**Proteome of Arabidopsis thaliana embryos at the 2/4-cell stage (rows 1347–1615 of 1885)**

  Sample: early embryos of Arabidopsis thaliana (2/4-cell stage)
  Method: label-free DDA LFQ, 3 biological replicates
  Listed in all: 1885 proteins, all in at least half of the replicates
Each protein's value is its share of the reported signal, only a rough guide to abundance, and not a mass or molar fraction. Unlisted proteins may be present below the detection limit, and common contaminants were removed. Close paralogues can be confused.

Adenylate kinase 3 (ADK2): 8.1 ppm; Polypyrimidine tract-binding protein homolog 2 (At5g53180): 8.1 ppm, detected in 2 of 3; Nucleolin (At1g19990): 8 ppm, detected in 2 of 3; Probable splicing factor 3A subunit 1 (At1g14650): 8 ppm, detected in 2 of 3; ABC transporter B family member 1 (ABCB1): 8 ppm, detected in 2 of 3; DEAD-box ATP-dependent RNA helicase 21 (RH21): 8 ppm, detected in 2 of 3; Uncharacterized protein At1g74160 (At1g74160): 7.9 ppm; Proteasome subunit alpha type-5-B (PAE2): 7.8 ppm, detected in 2 of 3; Membrane magnesium transporter (At5g03345): 7.8 ppm, detected in 2 of 3; At2g32600/T26B15.16 (At2g32600): 7.8 ppm, detected in 2 of 3; DExH-box ATP-dependent RNA helicase DExH8 (At2g47680): 7.8 ppm, detected in 2 of 3; Phospho-2-dehydro-3-deoxyheptonate aldolase 2, chloroplastic (DHS2): 7.8 ppm; Large ribosomal subunit protein P2w (RPP2D): 7.8 ppm.
Transcription initiation factor TFIID subunit 14 (TAF14): 7.8 ppm, detected in 2 of 3; Beta-glucosidase 44 (BGLU44): 7.7 ppm; Phosphoinositide phosphatase SAC7 (SAC7): 7.6 ppm, detected in 2 of 3; Tubulin gamma-1 chain (TUBG1): 7.6 ppm; Nicalin (At3g44330): 7.6 ppm, detected in 2 of 3; At1g29320 (At1g29320): 7.6 ppm; Alpha-xylosidase 1 (XYL1): 7.6 ppm; Immune-associated nucleotide-binding protein 9 (IAN9): 7.5 ppm, detected in 2 of 3; Cytochrome c oxidase subunit 2 (COX2): 7.4 ppm; Uncharacterized protein At1g05320 (At1g05320): 7.4 ppm, detected in 2 of 3; Glutamate-1-semialdehyde 2,1-aminomutase 2, chloroplastic (GSA2): 7.4 ppm; Peptidyl-prolyl cis-trans isomerase FKBP62 (FKBP62): 7.4 ppm; Polyadenylate-binding protein RBP47C' (RBP47C'): 7.4 ppm.
Periodic tryptophan protein 2 (PWP2): 7.3 ppm; Nucleolar protein 16 (At1g02870): 7.2 ppm; Inhibitor I9 domain-containing protein (At1g71950): 7.2 ppm, detected in 2 of 3; Alpha-glucan phosphorylase 2, cytosolic (PHS2): 7.2 ppm; Very-long-chain enoyl-CoA reductase (ECR): 7.1 ppm; TBCC domain-containing protein 1 (At3g57890): 7.1 ppm, detected in 2 of 3; LRR receptor-like serine/threonine-protein kinase ERECTA (ERECTA): 7 ppm; Protein transport protein SEC23 F (SEC23F): 7 ppm; Uncharacterized protein At5g08710 (At5g08710): 7 ppm; Putative protein phosphatase 2C-like protein 44 (At3g23360): 7 ppm, detected in 2 of 3; Rhodanese/Cell cycle control phosphatase superfamily protein (At3g59780): 7 ppm, detected in 2 of 3; Protein arginine N-methyltransferase 1.5 (PMRT15): 6.9 ppm, detected in 2 of 3; Presequence protease 1, chloroplastic/mitochondrial (PREP1): 6.9 ppm.
Phragmoplastin DRP1C (DRP1C): 6.9 ppm; Splicing factor 3B subunit 4 (At2g18510): 6.9 ppm; Inosine-5'-monophosphate dehydrogenase 2 (At1g16350): 6.9 ppm, detected in 2 of 3; Probable inactive purple acid phosphatase 29 (PAP29): 6.9 ppm; Importin subunit alpha-6 (IMPA6): 6.9 ppm; AT3G50590.2: 6.9 ppm; Dihydrolipoyllysine-residue acetyltransferase component 5 of pyruvate dehydrogenase complex, chloroplastic (EMB3003): 6.9 ppm; Protein STICHEL-like 3 (At4g18820): 6.9 ppm, detected in 2 of 3; Transcription initiation factor TFIID subunit 6b (TAF6B): 6.8 ppm, detected in 2 of 3; Vacuolar protein sorting-associated protein 51 homolog (VPS51): 6.8 ppm, detected in 2 of 3; Beta-galactosidase 5 (BGAL5): 6.8 ppm, detected in 2 of 3; Exocyst complex component SEC10a (SEC10a): 6.8 ppm; Eukaryotic translation initiation factor 4B2 (EIF4B2): 6.7 ppm.
L-ascorbate peroxidase S, chloroplastic/mitochondrial (APXS): 6.7 ppm, detected in 2 of 3; Pentatricopeptide repeat-containing protein At2g17670 (At2g17670): 6.7 ppm; Aspartate aminotransferase 3, chloroplastic (ASP3): 6.7 ppm, detected in 2 of 3; Probable pre-mRNA-splicing factor ATP-dependent RNA helicase DEAH2 (At3g62310): 6.7 ppm; MICOS complex subunit MIC60, mitochondrial (MIC60): 6.7 ppm; S-adenosyl-L-methionine-dependent methyltransferases superfamily protein (At2g31740): 6.7 ppm, detected in 2 of 3; NADH dehydrogenase [ubiquinone] flavoprotein 2, mitochondrial (At4g02580): 6.6 ppm; At4g05400 (At4g05400): 6.6 ppm; Pyruvate dehydrogenase E1 component subunit beta-1, mitochondrial (PDH2): 6.6 ppm; Uncharacterized protein At2g07360 (At2g07360): 6.6 ppm; AT1G58848.1: 6.6 ppm; SET domain-containing protein (At3g55080): 6.5 ppm; GDP-L-fucose synthase 1 (GER1): 6.5 ppm.
3-oxoacyl-[acyl-carrier-protein] synthase I, chloroplastic (KAS1): 6.5 ppm; Photosystem II protein D1 (psbA): 6.5 ppm; Small ribosomal subunit protein bS18c (rps18): 6.5 ppm; DNA damage-binding protein 1a (DDB1A): 6.4 ppm, detected in 2 of 3; Callose synthase 10 (CALS10): 6.4 ppm, detected in 2 of 3; Uncharacterized protein At3g52155, chloroplastic (At3g52155): 6.4 ppm; Stress-induced protein KIN2 (KIN2): 6.4 ppm; Villin-2 (VLN2): 6.3 ppm; Double-stranded RNA-binding protein 4 (DBR4): 6.3 ppm, detected in 2 of 3; Monodehydroascorbate reductase 1, peroxisomal (MDAR1): 6.3 ppm, detected in 2 of 3; Syntaxin-71 (SYP71): 6.3 ppm; FAM10 family protein At4g22670 (At4g22670): 6.3 ppm; Kinesin-like protein KIN-7O (KIN7O): 6.3 ppm, detected in 2 of 3.
Protein MAK16 homolog (At1g23280): 6.2 ppm, detected in 2 of 3; Transmembrane 9 superfamily member 2 (TMN2): 6.2 ppm; Regulator of chromosome condensation (RCC1) family protein (At1g19880): 6.2 ppm, detected in 2 of 3; Transcription initiation factor TFIID subunit 15b (TAF15B): 6.2 ppm; NADH dehydrogenase [ubiquinone] 1 beta subcomplex subunit 3-A (At2g02510): 6.2 ppm, detected in 2 of 3; Vesicle-fusing ATPase (NSF): 6.1 ppm, detected in 2 of 3; AT5G41970.1: 6.1 ppm; Structural maintenance of chromosomes protein 3 (SMC3): 6.1 ppm; Cytochrome f (petA): 6.1 ppm, detected in 2 of 3; Threonine dehydratase biosynthetic, chloroplastic (OMR1): 6.1 ppm; ABC transporter B family member 19 (ABCB19): 6.1 ppm, detected in 2 of 3; ATPase 3, plasma membrane-type (AHA3): 6 ppm; Large ribosomal subunit protein uL2mz, N-terminal part (RPL2-N): 6 ppm, detected in 2 of 3.
Topless-related protein 1 (TPR1): 5.9 ppm, detected in 2 of 3; Protein disulfide-isomerase 2-3 (PDIL2-3): 5.9 ppm; Transducin family protein / WD-40 repeat family protein (At3g18860): 5.9 ppm; Protein SPIRAL1 (SPR1): 5.9 ppm; Uncharacterized protein (At3g60680): 5.9 ppm; V-type proton ATPase subunit D (VHA-D): 5.9 ppm; (thale cress) hypothetical protein (At1g52670): 5.9 ppm, detected in 2 of 3; Citrate synthase 2, peroxisomal (CSY2): 5.9 ppm; Protein BTR1 (BTR1): 5.9 ppm, detected in 2 of 3; Dicarboxylate transporter 2.1, chloroplastic (DIT2-1): 5.9 ppm; Multicopper oxidase LPR1 (LPR1): 5.8 ppm; (thale cress) hypothetical protein (At4g15750): 5.8 ppm, detected in 2 of 3; Probable nucleoredoxin 1 (At1g60420): 5.8 ppm, detected in 2 of 3.
UPF0235 protein At5g63440 (At5g63440): 5.8 ppm; Subtilisin-like protease SBT1.6 (SBT1.6): 5.7 ppm; Ras-related protein RABA1b (RABA1B): 5.7 ppm, detected in 2 of 3; RAN GTPase-activating protein 2 (RANGAP2): 5.7 ppm, detected in 2 of 3; Putative rRNA methyltransferase (At4g25730): 5.7 ppm, detected in 2 of 3; WD repeat-containing protein PCN (PCN): 5.7 ppm, detected in 2 of 3; 4-hydroxyphenylpyruvate dioxygenase (HPD): 5.7 ppm, detected in 2 of 3; Hsp70-Hsp90 organizing protein 3 (HOP3): 5.7 ppm, detected in 2 of 3; Syntaxin-22 (SYP22): 5.7 ppm; Conserved oligomeric Golgi complex subunit 7 (COG7): 5.7 ppm; ADP-ribosylation factor GTPase-activating protein AGD7 (AGD7): 5.7 ppm; Inositol-tetrakisphosphate 1-kinase 1 (ITPK1): 5.6 ppm; Squalene synthase 1 (SQS1): 5.6 ppm.
3-ketoacyl-CoA synthase 19 (KCS19): 5.6 ppm; DNA mismatch repair protein MSH1, mitochondrial (MSH1): 5.6 ppm, detected in 2 of 3; Serine/arginine-rich splicing factor SR45 (SR45): 5.6 ppm, detected in 2 of 3; Probable LRR receptor-like serine/threonine-protein kinase At2g24230 (At2g24230): 5.6 ppm, detected in 2 of 3; Alcohol dehydrogenase class-3 (ADH2): 5.6 ppm, detected in 2 of 3; Magnesium-chelatase subunit ChlI-1, chloroplastic (CHLI1): 5.6 ppm; Uncharacterized protein F13G24.210 (At5g08010): 5.6 ppm, detected in 2 of 3; Monocopper oxidase-like protein SKS2 (SKS2): 5.5 ppm; GPI transamidase component family protein / Gaa1-like family protein (At5g19130): 5.5 ppm, detected in 2 of 3; 2-dehydro-3-deoxyphosphooctonate aldolase 1 (KDSA1): 5.5 ppm, detected in 2 of 3; Protein MICRORCHIDIA 4 (MORC4): 5.5 ppm, detected in 2 of 3; Phosphoglucomutase, chloroplastic (PGMP): 5.5 ppm, detected in 2 of 3; Phragmoplastin DRP1E (DRP1E): 5.5 ppm.
Replication factor C subunit 1 (RFC1): 5.4 ppm, detected in 2 of 3; (thale cress) hypothetical protein (At3g18790): 5.4 ppm; DNA-directed RNA polymerase I subunit 1 (NRPA1): 5.4 ppm; Acyl-coenzyme A oxidase 4, peroxisomal (ACX4): 5.4 ppm; Bifunctional L-3-cyanoalanine synthase/cysteine synthase C1, mitochondrial (CYSC1): 5.4 ppm, detected in 2 of 3; Cysteine-rich repeat secretory protein 38 (CRRSP38): 5.4 ppm; NADH dehydrogenase [ubiquinone] iron-sulfur protein 2 (NAD7): 5.3 ppm; Actin-related protein 4 (ARP4): 5.3 ppm; AT5G64950.1: 5.3 ppm, detected in 2 of 3; Alpha/beta-Hydrolases superfamily protein (At5g49950): 5.2 ppm, detected in 2 of 3; Aspartate aminotransferase, cytoplasmic isozyme 1 (ASP2): 5.2 ppm, detected in 2 of 3; Protease Do-like 10, mitochondrial (DEGP10): 5.2 ppm, detected in 2 of 3; Naringenin,2-oxoglutarate 3-dioxygenase (F3H): 5.2 ppm.
ATP-dependent zinc metalloprotease FTSH 3, mitochondrial (FTSH3): 5.2 ppm; (thale cress) hypothetical protein (At5g04830): 5.2 ppm, detected in 2 of 3; MLP-like protein 423 (MLP423): 5.2 ppm; Sucrose-phosphate synthase 1 (SPS1): 5.2 ppm, detected in 2 of 3; Signal recognition particle receptor subunit beta (At5g05670): 5.1 ppm, detected in 2 of 3; E3 ubiquitin-protein ligase UPL1 (UPL1): 5.1 ppm, detected in 2 of 3; Formate--tetrahydrofolate ligase (THFS): 5.1 ppm; Protein transport protein SEC24 A (SEC24A): 5.1 ppm, detected in 2 of 3; Phosphoribosylamine--glycine ligase, chloroplastic (PUR2): 5.1 ppm, detected in 2 of 3; Monothiol glutaredoxin-S15, mitochondrial (GRXS15): 5.1 ppm; Sm-like protein LSM36B (LSM6B): 5.1 ppm, detected in 2 of 3; Proteasome subunit alpha type-7-B (PAD2): 5.1 ppm; T10F20.8 protein (At1g18070): 5.1 ppm.
Uncharacterized protein (At5g28740): 5.1 ppm, detected in 2 of 3; Coatomer subunit zeta-1 (At1g60970): 5.1 ppm, detected in 2 of 3; Large ribosomal subunit protein uL2my, C-terminal part (RPL2-C): 5 ppm, detected in 2 of 3; Lipoxygenase 2, chloroplastic (LOX2): 5 ppm, detected in 2 of 3; AT3G07060.1: 5 ppm, detected in 2 of 3; NAD-dependent malic enzyme 2, mitochondrial (NAD-ME2): 5 ppm; Ras-related protein RABG3f (RABG3F): 5 ppm, detected in 2 of 3; DUF3700 domain-containing protein (At5g43830): 4.9 ppm; Nudix hydrolase 2 (NUDT2): 4.9 ppm, detected in 2 of 3; Fasciclin-like arabinogalactan protein 7 (FLA7): 4.9 ppm; Vesicle-associated protein 1-1 (PVA11): 4.8 ppm, detected in 2 of 3; Large ribosomal subunit protein uL30z (RPL7A): 4.8 ppm; Beta-D-xylosidase 4 (BXL4): 4.8 ppm, detected in 2 of 3.
NADH dehydrogenase [ubiquinone] 1 alpha subcomplex subunit 6 (At3g12260): 4.8 ppm, detected in 2 of 3; Trans-cinnamate 4-monooxygenase (CYP73A5): 4.8 ppm, detected in 2 of 3; DNA replication licensing factor MCM4 (MCM4): 4.8 ppm; Small ribosomal subunit protein bS18c (At1g07210): 4.8 ppm; Casein kinase II subunit alpha-4, chloroplastic (CKA4): 4.8 ppm; ADP-ribosylation factor-like protein 8b (ARL8B): 4.7 ppm, detected in 2 of 3; Large ribosomal subunit protein mL101 (rPPR4) (At1g60770): 4.7 ppm, detected in 2 of 3; UDP-sugar pyrophosphorylase (USP): 4.7 ppm, detected in 2 of 3; BAG family molecular chaperone regulator 7 (BAG7): 4.7 ppm, detected in 2 of 3; RuvB-like protein 1 (RIN1): 4.7 ppm; Basic transcription factor 3 (BTF3): 4.7 ppm, detected in 2 of 3; DEAD-box ATP-dependent RNA helicase 52 (RH52): 4.7 ppm, detected in 2 of 3; Expressed protein (At2g21440): 4.6 ppm, detected in 2 of 3.
Phragmoplastin interacting protein 1 (PHIP1): 4.6 ppm, detected in 2 of 3; rRNA biogenesis protein RRP5 (RRP5): 4.6 ppm; Transmembrane emp24 domain-containing protein p24delta4 (CYB): 4.6 ppm, detected in 2 of 3; Multiple organellar RNA editing factor 1, mitochondrial (MORF1): 4.6 ppm; Uncharacterized protein At5g38360 (At5g38360): 4.6 ppm, detected in 2 of 3; SecE/sec61-gamma protein transport protein (At4g24920): 4.6 ppm, detected in 2 of 3; Pentatricopeptide repeat-containing protein At2g18520, mitochondrial (At2g18520): 4.5 ppm, detected in 2 of 3; L-arabinokinase (ARA1): 4.5 ppm, detected in 2 of 3; Transcription initiation factor IIB-1 (TFIIB1): 4.5 ppm, detected in 2 of 3; Geranylgeranyl transferase type-2 subunit alpha 1 (RGTA1): 4.5 ppm, detected in 2 of 3; Protease Do-like 9 (DEGP9): 4.5 ppm; Small ribosomal subunit protein uS4m (RPS4): 4.5 ppm, detected in 2 of 3; AT5G46840.2: 4.5 ppm.
Succinate dehydrogenase [ubiquinone] iron-sulfur subunit 1, mitochondrial (SDH2-1): 4.4 ppm, detected in 2 of 3; Dolichyl-diphosphooligosaccharide--protein glycosyltransferase subunit 1A (OST1A): 4.4 ppm, detected in 2 of 3; Tryptophan--tRNA ligase, chloroplastic/mitochondrial (OVA4): 4.4 ppm, detected in 2 of 3; Thaumatin-like protein (At1g18250): 4.4 ppm, detected in 2 of 3; Inositol hexakisphosphate and diphosphoinositol-pentakisphosphate kinase VIP1 (VIP1): 4.4 ppm, detected in 2 of 3; Small ribosomal subunit protein uS11c (rps11): 4.4 ppm, detected in 2 of 3; AT3g02420/F16B3_5 (At3g02420): 4.4 ppm; Cleavage and polyadenylation specificity factor subunit 2 (CPSF100): 4.3 ppm, detected in 2 of 3; Peptidase A1 domain-containing protein (At5g07030): 4.3 ppm, detected in 2 of 3; NADH-cytochrome b5 reductase-like protein (CBR2): 4.3 ppm, detected in 2 of 3; Serine/threonine-protein phosphatase 2A 65 kDa regulatory subunit A alpha isoform (PP2AA1): 4.3 ppm, detected in 2 of 3; High mobility group B protein 4 (HMGB4): 4.3 ppm, detected in 2 of 3; Uncharacterized protein At3g62360 (At3g62360): 4.3 ppm.
Phenylalanine--tRNA ligase, chloroplastic/mitochondrial (At3g58140): 4.3 ppm; Probable fructokinase-1 (At2g31390): 4.2 ppm; Mitotic spindle checkpoint protein MAD1 (MAD1): 4.2 ppm, detected in 2 of 3; Peroxidase 42 (PER42): 4.2 ppm, detected in 2 of 3; Cation-chloride cotransporter 1 (CCC1): 4.2 ppm, detected in 2 of 3; Factor of DNA methylation 1 (FDM1): 4.2 ppm, detected in 2 of 3; Puromycin-sensitive aminopeptidase (MPA1): 4.2 ppm, detected in 2 of 3; THO complex subunit 6 (THO6): 4.1 ppm, detected in 2 of 3; Indole-3-acetaldehyde oxidase (AAO1): 4.1 ppm, detected in 2 of 3; V-type proton ATPase subunit C (VHA-C): 4.1 ppm; Serine/threonine-protein kinase MPS1 (MPS1): 4.1 ppm, detected in 2 of 3; SNW/SKI-interacting protein (SKIP): 4.1 ppm, detected in 2 of 3; Ribosome biogenesis protein BRX1 homolog 2 (BRIX1-2): 4 ppm, detected in 2 of 3.
187-kDa microtubule-associated protein AIR9 (AIR9): 4 ppm, detected in 2 of 3; Large ribosomal subunit protein bL34m (At3g13882): 4 ppm; AT5G42150.1: 4 ppm, detected in 2 of 3; SKP1-like protein 1A (SKP1A): 4 ppm, detected in 2 of 3; Aspartate--tRNA ligase 1, cytoplasmic (At4g26870): 4 ppm; AAA+ ATPase domain-containing protein (At5g16930): 4 ppm, detected in 2 of 3; Beta-glucosidase 15 (BGLU15): 4 ppm, detected in 2 of 3; Mitochondrial import inner membrane translocase subunit TIM10 (TIM10): 4 ppm, detected in 2 of 3; VIN3-like protein 2 (VIL2): 4 ppm, detected in 2 of 3; Large ribosomal subunit protein P3z (RPP3A): 4 ppm, detected in 2 of 3; AT5G36210.1: 4 ppm, detected in 2 of 3; Putative transcription elongation factor SPT5 homolog 1 (At4g08350): 3.9 ppm, detected in 2 of 3; Transportin-1 (TRN1): 3.9 ppm, detected in 2 of 3.
BAG-associated GRAM protein 1 (BAGP1): 3.9 ppm; AT5G60160.1: 3.9 ppm; AT3G12915.1: 3.9 ppm; Varicose-related protein (VCR): 3.9 ppm; Putative H/ACA ribonucleoprotein complex subunit 1-like protein 1 (At3g03920): 3.9 ppm, detected in 2 of 3; Protein RER1A (RER1A): 3.9 ppm; Gibberellin-regulated protein 12 (GASA12): 3.8 ppm, detected in 2 of 3; DNA-directed RNA polymerases II, IV and V subunit 11 (NRPB11): 3.8 ppm; Nuclear pore complex protein NUP1 (NUP1): 3.8 ppm, detected in 2 of 3; PRA1 family protein D (PRA1D): 3.8 ppm; Replication protein A 70 kDa DNA-binding subunit B (RPA1B): 3.8 ppm, detected in 2 of 3; Pentatricopeptide repeat-containing protein At4g35850, mitochondrial (At4g35850): 3.8 ppm; Large ribosomal subunit protein bL28m (At4g31460): 3.8 ppm.
Large ribosomal subunit protein uL2cz/uL2cy (rpl2-A): 3.8 ppm; AT5G19770.1: 3.8 ppm, detected in 2 of 3; 3-ketoacyl-CoA thiolase 5, peroxisomal (KAT5): 3.8 ppm; AAA-type ATPase family protein (At2g18330): 3.8 ppm; Hexokinase-1 (HXK1): 3.8 ppm; Nuclear pore complex protein NUP93A (NUP93A): 3.8 ppm, detected in 2 of 3; Nucleotide/nucleic acid binding protein (At4g19610): 3.8 ppm, detected in 2 of 3; At5g13560 (At5g13560): 3.7 ppm, detected in 2 of 3; Ferritin-3, chloroplastic (FER3): 3.7 ppm; AAA-type ATPase family protein (At1g24290): 3.6 ppm; Glyoxysomal processing protease, glyoxysomal (DEG15): 3.6 ppm, detected in 2 of 3; 2-methyl-6-phytyl-1,4-hydroquinone methyltransferase, chloroplastic (VTE3): 3.6 ppm; Regulator of nonsense transcripts 1 homolog (UPF1): 3.6 ppm.
Meiosis-specific protein ASY2 (ASY2): 3.6 ppm; Biotin carboxyl carrier protein of acetyl-CoA carboxylase 1, chloroplastic (BCCP1): 3.6 ppm; Chloroplastic import inner membrane translocase subunit HP30-2 (HP30-2): 3.6 ppm; Cysteine synthase 1 (OASA1): 3.6 ppm; COP9 signalosome complex subunit 6a (CSN6A): 3.6 ppm, detected in 2 of 3; UMP kinase (At3g10030): 3.5 ppm; P-loop containing nucleoside triphosphate hydrolases superfamily protein (At3g19740): 3.5 ppm, detected in 2 of 3; Apoptosis inhibitory protein 5 (API5) (At2g34040): 3.5 ppm, detected in 2 of 3; Uncharacterized protein T1P2.9 (At1g29980): 3.5 ppm, detected in 2 of 3.